== Danio rerio vwa2 – Uncharacterized protein ==

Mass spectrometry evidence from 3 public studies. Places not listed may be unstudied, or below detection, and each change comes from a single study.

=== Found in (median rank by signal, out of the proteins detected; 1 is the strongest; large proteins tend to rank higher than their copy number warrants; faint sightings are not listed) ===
- larva	rank 1200 of 6000 (1 study)
- larval trunk	rank 1500 of 5700 (1 study)
- embryo	rank 3700 of 7700 (1 study)